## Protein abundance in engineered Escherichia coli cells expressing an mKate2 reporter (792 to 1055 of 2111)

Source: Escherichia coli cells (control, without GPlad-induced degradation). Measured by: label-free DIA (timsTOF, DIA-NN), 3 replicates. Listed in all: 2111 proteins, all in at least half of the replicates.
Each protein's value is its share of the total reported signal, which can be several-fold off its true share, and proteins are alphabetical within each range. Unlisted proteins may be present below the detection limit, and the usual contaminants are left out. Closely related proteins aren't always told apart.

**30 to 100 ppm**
symbol	name
accB	Biotin carboxyl carrier protein of acetyl-CoA carboxylase
alaA	alanine transaminase
allS_3	DNA-binding transcriptional regulator YhaJ
AM464_29035	Protein TraB
arcB	Aerobic respiration control sensor protein
aroB	3-dehydroquinate synthase
aroC	Chorismate synthase
aroD	3-dehydroquinate dehydratase
artP	Arginine transport ATP-binding protein ArtP
asmA	Outer membrane assembly protein AsmA
asnA	Aspartate--ammonia ligase
asnB	asparagine synthase (glutamine-hydrolyzing)
azoR	FMN dependent NADH:quinone oxidoreductase
bacA	Undecaprenyl-diphosphatase
BK292_02010	IS5 family transposase
BK292_03785	Pyruvate-flavodoxin oxidoreductase
BK292_04225	Molecular chaperone
BK292_07430	Oxidoreductase
BK292_09480	Selenocysteine-specific elongation factor
BK292_12325	Fimbrial protein
BK292_12360	Fructuronate reductase
BK292_13440	Multicopper oxidase
BK292_15010	Exodeoxyribonuclease I
BK292_16360	Cytosine-specific methyltransferase
BK292_17370	High-affinity zinc uptake system protein ZnuA
BK292_21270	DUF1479 family protein
BK292_21400	Malate/lactate/ureidoglycolate dehydrogenase
BK292_22125	Pyridoxal phosphate homeostasis protein
BK292_23485	Transcriptional regulator
BK292_26840	LysR family transcriptional regulator
cdh	CDP-diacylglycerol pyrophosphatase
cfa	Cyclopropane-fatty-acyl-phospholipid synthase
cmoB	tRNA U34 carboxymethyltransferase
coaBC	Coenzyme A biosynthesis bifunctional protein CoaBC
coaD	Phosphopantetheine adenylyltransferase
cobB	NAD-dependent protein deacylase
cof_2	Hydrolase
cpxA	histidine kinase
cpxR	DNA-binding response regulator
cyoA	Ubiquinol oxidase subunit 2
cysG	Siroheme synthase
cysH	Phosphoadenosine 5'-phosphosulfate reductase
cysJ	Sulfite reductase
cysM	Cysteine synthase
cysN	Sulfate adenylyltransferase subunit 1
cytR	Transcriptional regulator
dacB	D-alanyl-D-alanine carboxypeptidase
dam	Site-specific DNA-methyltransferase (adenine-specific)
dapF	Diaminopimelate epimerase
dcd	dCTP deaminase
dcyD	D-cysteine desulfhydrase
ddlA	D-alanine--D-alanine ligase
deoC_1	Deoxyribose-phosphate aldolase
dhaK	Dihydroxyacetone kinase
dld	Quinone-dependent D-lactate dehydrogenase
dmpG	4-hydroxy-2-oxovalerate aldolase
dnaX	DNA polymerase III subunit gamma/tau
dppA	ABC transporter substrate-binding protein
dsbB	Disulfide bond formation protein B
dxs	1-deoxy-D-xylulose-5-phosphate synthase
ecfF	Protein
entF	Non-ribosomal peptide synthetase
epmA	Elongation factor P--(R)-beta-lysine ligase
exbD	Biopolymer transport protein ExbD
exuR	DNA-binding transcriptional repressor ExuR
fabY	Acetyltransferase
fadB	Fatty acid oxidation complex subunit alpha
fadE	Acyl-coenzyme A dehydrogenase
fdhE	Protein FdhE
fdnG	Formate dehydrogenase
fiu	Catecholate siderophore TonB-dependent receptor
frdA	Fumarate reductase flavoprotein subunit
frmR	Transcriptional repressor FrmR
frsA	Esterase FrsA
ftsI	Peptidoglycan D,D-transpeptidase FtsI
ftsX	Cell division protein FtsX
fucU	L-fucose mutarotase
fxsA	Exclusion suppressor FxsA
gabD	NAD-dependent succinate-semialdehyde dehydrogenase
galT	Galactose-1-phosphate uridylyltransferase
gldA	Glycerol dehydrogenase
glgC	Glucose-1-phosphate adenylyltransferase
glgP	Alpha-1,4 glucan phosphorylase
glnB	Nitrogen regulatory protein P-II
glnQ	ATP-binding component of glutamine high-affinity transport system
glpX	Fructose-1,6-bisphosphatase
gluQ	Glutamyl-Q tRNA(Asp) synthetase
gntR	Gluconate operon transcriptional repressor GntR
gntU	Gluconate transporter
gppA	Guanosine-5'-triphosphate,3'-diphosphate pyrophosphatase
greB	Transcription elongation factor GreB
gshB	Glutathione synthetase
hda	DnaA regulatory inactivator Hda
hemE	Uroporphyrinogen decarboxylase
hemG	Protoporphyrinogen IX dehydrogenase [quinone]
hfq	RNA-binding protein Hfq
hicB_3	DNA repair protein
hisA	1-(5-phosphoribosyl)-5-[(5-phosphoribosylamino)methylideneamino] imidazole-4-carboxamide isomerase
hisG	ATP phosphoribosyltransferase
hscB	Co-chaperone protein HscB
hslR	Heat shock protein 15
iciA	HTH-type transcriptional regulator ArgP
ilvB	Acetolactate synthase
ilvD	Dihydroxy-acid dehydratase
ispD	2-C-methyl-D-erythritol 4-phosphate cytidylyltransferase
kdsB	3-deoxy-manno-octulosonate cytidylyltransferase
lexA	LexA repressor
lldP_2	L-lactate permease
lnt	Apolipoprotein N-acyltransferase
lolC	Lipoprotein-releasing ABC transporter permease subunit LolC
lon_2	endopeptidase La
lptE	LPS-assembly lipoprotein LptE
lptF	Lipopolysaccharide export system permease protein LptF
lpxC	UDP-3-O-acyl-N-acetylglucosamine deacetylase
lysC	Aspartokinase
mdaB	Flavodoxin family protein
mdlB	Multidrug resistance-like ATP-binding protein MdlB
metB	Cystathionine gamma-synthase
metH	Methionine synthase
metI	D-methionine transport system permease protein MetI
mglA_1	Ribose/galactose/methyl galactoside import ATP-binding protein
mgtA	Magnesium-transporting ATPase, P-type 1
mhpF	Acetaldehyde dehydrogenase
mlaC	ABC transporter substrate-binding protein
mltA	Membrane-bound lytic murein transglycosylase A
moaC	Cyclic pyranopterin monophosphate synthase
modH	Glucans biosynthesis glucosyltransferase H
mraZ	Transcriptional regulator MraZ
mrcB	Penicillin-binding protein 1B
mreC	Cell shape-determining protein MreC
msrA	Peptide methionine sulfoxide reductase MsrA
msyB	Acidic protein MsyB
murB	UDP-N-acetylenolpyruvoylglucosamine reductase
nagB	Glucosamine-6-phosphate deaminase
nagD	HAD-IIA family hydrolase
narX	Sensor protein
nfeR	Transcriptional regulator
nfo	Probable endonuclease 4
nlpE	Lipoprotein NlpE
nrdB	ribonucleoside-diphosphate reductase
nudC	NAD-capped RNA hydrolase NudC
nuoH	NADH-quinone oxidoreductase subunit H
nupC	Nucleoside permease
opgD	Glucans biosynthesis protein D
panC	Pantothenate synthetase
panM	PanD regulatory factor
pdxH	Pyridoxine/pyridoxamine 5'-phosphate oxidase
pdxY	Pyridoxal kinase PdxY
pfkB	Phosphofructokinase
pgsA	CDP-diacylglycerol--glycerol-3-phosphate 3-phosphatidyltransferase
pheA	Bifunctional chorismate mutase/prephenate dehydratase
phoU	Phosphate-specific transport system accessory protein PhoU
plsC	1-acyl-sn-glycerol-3-phosphate acyltransferase
ppk1	Polyphosphate kinase
ppx	Exopolyphosphatase
priB	Primosomal replication protein N
prlF	Antitoxin PrlF
pssA	CDP-diacylglycerol--serine O-phosphatidyltransferase
ptsN	Nitrogen regulatory protein
purC	Phosphoribosylaminoimidazole-succinocarboxamide synthase
purF	Amidophosphoribosyltransferase
purL	Phosphoribosylformylglycinamidine synthase
pyrB	Aspartate carbamoyltransferase
radA	DNA repair protein RadA
rapZ	RNase adapter protein RapZ
rarA	Replication-associated recombination protein A
rcsD	Phosphotransferase RcsD
rcsF	Outer membrane lipoprotein RcsF
rdgB	dITP/XTP pyrophosphatase
recD	RecBCD enzyme subunit RecD
rfbB	dTDP-glucose 4,6-dehydratase
ribA	GTP cyclohydrolase-2
rna	Ribonuclease I
rnr	Ribonuclease R
rodZ	Cytoskeleton protein RodZ
roxA	50S ribosomal protein L16 3-hydroxylase
rplR	Large ribosomal subunit protein uL18
rsgA	Small ribosomal subunit biogenesis GTPase RsgA
rsmD	Ribosomal RNA small subunit methyltransferase D
rsmE	Ribosomal RNA small subunit methyltransferase E
sad	Succinate dehydrogenase
sapA	ABC transporter substrate-binding protein
sdhD	Succinate dehydrogenase hydrophobic membrane anchor subunit
secB	Protein-export protein SecB
secF	Protein-export membrane protein SecF
secY	Protein translocase subunit SecY
selA	L-seryl-tRNA(Sec) selenium transferase
selO	Protein adenylyltransferase SelO
sfsA	Sugar fermentation stimulation protein A
sohB	Peptidase
spoU	tRNA (guanosine(18)-2'-O)-methyltransferase
srkA	Stress response kinase A
srlQ	Arabinose 5-phosphate isomerase
sseB	Enhanced serine sensitivity protein SseB
sufC	Cysteine desulfurase
surE	5'/3'-nucleotidase SurE
tatB	Sec-independent protein translocase protein TatB
tatE	Probable Sec-independent protein translocase protein TatE
tehB	Tellurite methyltransferase
thiL	Thiamine-monophosphate kinase
thrC	Threonine synthase
tldD	Protease TldD
tmk	Thymidylate kinase
tolR	Tol-Pal system protein TolR
traC	F pilus assembly protein TraC
trmL	tRNA (cytidine(34)-2'-O)-methyltransferase
trpA	Tryptophan synthase alpha chain
trpB	Tryptophan synthase beta chain
trpCF	Multifunctional fusion protein
ubiB	Probable protein kinase UbiB
ubiI	2-octaprenyl-6-methoxyphenyl hydroxylase
ung	Uracil-DNA glycosylase
ushA	5'-nucleotidase
uspE	Universal stress protein E
uvrC	UvrABC system protein C
uvrD	DNA 3'-5' helicase
virK	DUF535 domain-containing protein
yaeQ	YaeQ family protein
yajO	1-deoxyxylulose-5-phosphate synthase YajO
ybaK	Cys-tRNA(Pro)/Cys-tRNA(Cys) deacylase
ybbO	Oxidoreductase
ybhA	Bifunctional pyridoxal phosphate/fructose-1,6-bisphosphate phosphatase
yccU	CoA-binding protein
ycdW	Glyoxylate/hydroxypyruvate reductase A
yceF	7-methyl-GTP pyrophosphatase
yceH	UPF0502 protein YceH
ycgN	UPF0260 protein YcgN
ychN	ACR involved in intracellular sulfur reduction
yciI	Putative cytoplasmic protein YciI
ycjX	YcjX family protein
ydcI	Transcriptional regulator
ydfG	NADP-dependent 3-hydroxy acid dehydrogenase YdfG
ydhQ	AIDA repeat-containing protein
yeaD	Putative glucose-6-phosphate 1-epimerase
yeaG	PrkA AAA domain protein
yebY	Protein
yegH	CBS domain-containing protein
yeiR	Cobalamin synthesis protein
yfaY	CinA-like protein
yfbR	5'-deoxynucleotidase YfbR
yfbT	Phosphatase
yfcE	Phosphoesterase
yfgM	Ancillary SecYEG translocon subunit
ygeR	Amidase activator ActS
ygiQ	UPF0313 protein YgiQ
yhcJ	Putative N-acetylmannosamine-6-phosphate 2-epimerase
yheO	Transcriptional regulator
yhfA	OsmC family protein
yiaD	Lipoprotein
yibT	Protein YibT
yidA	Putative phosphatase
yigB	5-amino-6-(5-phospho-D-ribitylamino)uracil phosphatase YigB
yihX	Glucose-1-phosphatase
yjaG	DUF416 domain-containing protein
yjbR	Cytoplasmic protein YjbR
yjiA_1	GTP-binding protein
yjjX	Inosine/xanthosine triphosphatase
yoaB	Endoribonuclease L-PSP
yqfB	N(4)-acetylcytidine amidohydrolase
yrbL	Protein
yrfG	GMP/IMP nucleotidase
ytfL	Polyamine export protein
zapB	Cell division protein ZapB
zntA	Zinc/cadmium/mercury/lead-transporting ATPase